# Protein SUR7 (SUR7) in Saccharomyces cerevisiae

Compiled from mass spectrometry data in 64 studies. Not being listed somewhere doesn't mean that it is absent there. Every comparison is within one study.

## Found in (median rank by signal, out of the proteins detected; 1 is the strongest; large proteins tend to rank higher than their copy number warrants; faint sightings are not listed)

colonies [no. 980 of 2500 (1 study)]
cultured cells [no. 1300 of 3400 (52 studies, middle half 1100 to 1700)]

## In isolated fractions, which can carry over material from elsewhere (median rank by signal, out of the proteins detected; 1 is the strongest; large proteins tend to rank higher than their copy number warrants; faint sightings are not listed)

cultured cells, pellet fraction (high molecular weight complexes) [no. 150 of 830 (1 study)]
cultured cells, 12,000 g pellet [no. 430 of 3600 (1 study)]
cultured cells, 24,000 g pellet [no. 550 of 3400 (1 study)]
cultured cells, vacuolar membrane [no. 530 of 2600 (1 study)]
cultured cells, mitochondria [no. 650 of 3500 (2 studies, 550 to 750)]
cultured cells, insoluble fraction [no. 650 of 2800 (1 study)]
cultured cells, 6,000 g pellet [no. 850 of 4000 (1 study)]
cultured cells, carbonate-washed membranes [no. 750 of 2900 (1 study)]
cultured cells, nucleus [no. 820 of 3300 (1 study)]

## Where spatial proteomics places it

plasma membrane [yeast cells]

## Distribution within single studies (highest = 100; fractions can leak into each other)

fractions of cultured cells: carbonate-washed membranes 100, ER membranes, Rtn1 immunoisolation 50, crude membranes 41, whole 17
fractions of cultured cells: 100 kDa filter retentate 100, 30 kDa filter retentate 6, 50 kDa filter retentate 2
fractions of cultured cells: 12,000 g pellet 100, 24,000 g pellet 59, 6,000 g pellet 57, 1,000 g pellet 30, down to 78,000 g pellet 6

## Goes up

Saccharomyces cerevisiae chemostat cultures at dilution rate 0.2 per hour | nitrogen limitation (C/N 30) vs carbon limitation | 1.4× (n=2)
Saccharomyces cerevisiae chemostat cultures at dilution rate 0.2 per hour | nitrogen limitation (C/N 50) vs carbon limitation | 1.5× (n=2)
Saccharomyces cerevisiae BY4741 yeast cells | GC7 vs no GC7, both in spe1 deletion under 6 h nitrogen starvation | 1.7× (n=4)
Saccharomyces cerevisiae BY4741 cells | 2 h glycerol at 37°C vs glucose, wild type | 1.6× (n=4)

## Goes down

wild-type Saccharomyces cerevisiae cells grown in SCD medium | tunicamycin (4 h) vs untreated | 1.9× (n=4)
whole-cell extracts of Saccharomyces cerevisiae cells sorted by replicative age | replicatively aged vs young cells, both under caloric restriction | 6.9× (n=3)
Saccharomyces cerevisiae cells | 42 °C for 60 min vs 25 °C, Hsf1-depleted Msn2/4-deleted cells | 2.4× (n=3)
Saccharomyces cerevisiae cells | 37 °C for 60 min vs 25 °C, Hsf1-depleted Msn2/4-deleted cells | 2.1× (n=3)
Saccharomyces cerevisiae cells | PAN3 deletion vs wild type | 2.9× (n=4)
formaldehyde cross-linked total lysate (low-speed clarified) of Saccharomyces cerevisiae cells expressing Myc-tagged Tpk3 | heat stress (39 C) vs unstressed | 1.8× (n=3)
clarified lysate of Saccharomyces cerevisiae BY4742 cells from log-phase culture | desiccated and rehydrated soluble fraction vs total lysate | 3× (n=3)
whole-cell homogenate of Saccharomyces cerevisiae (strain SSY122) cells grown in SCD medium | 8 mM DTT (2 h) vs untreated | 1.8× (n=3)
whole-cell homogenate of Saccharomyces cerevisiae (strain SSY122) cells grown in SCD medium | 2 ug/ml tunicamycin (3 h) vs untreated | 2.3× (n=3)
baker's yeast cells | FAS2 promoter and 5' UTR swap vs wild type | 1.8× (n=4)

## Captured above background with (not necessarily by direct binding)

anti-GFP pull-downs from rapamycin-treated Saccharomyces cerevisiae cells | eGFP-Atg8 pull-down (wild-type Ede1) vs untagged control | 6.2× (n=4)

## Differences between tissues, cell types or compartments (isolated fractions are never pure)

high-speed sedimentation fractions of cross-linked lysate of Saccharomyces cerevisiae cells expressing Myc-tagged Tpk3 | pellet vs supernatant fraction, unstressed | 6.6× higher (n=3)

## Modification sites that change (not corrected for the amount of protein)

S221 phosphorylation (P54003): Saccharomyces cerevisiae cells grown in SD medium | heat shock vs exponential growth, both untreated | 2.5× higher (n=3)
S293 phosphorylation (P54003): W303 Saccharomyces cerevisiae cells synchronized in G1 with alpha factor and released | nocodazole mitotic arrest (90 min) vs early S-phase (30 min) after release from G1 | 1.6× higher (n=3)
S293 phosphorylation (P54003): Saccharomyces cerevisiae cells grown in SD medium | 8 days of starvation vs exponential growth, both untreated | 2.1× lower (n=3)
S293 phosphorylation (P54003): Saccharomyces cerevisiae wild-type cells grown in synthetic dextrose complete medium | nitrogen starvation vs exponential growth, wild type | 3.3× lower (n=6)
S293 phosphorylation (P54003): Saccharomyces cerevisiae BY4741 cells | starvation vs exponential growth | 2.7× lower (n=2)
S301 phosphorylation (P54003): Saccharomyces cerevisiae cells grown in SD medium | 8 days of starvation vs exponential growth, both untreated | 3.2× higher (n=3)
S301 phosphorylation (P54003): Saccharomyces cerevisiae BY4741 cells | starvation vs exponential growth | 2.4× lower (n=2)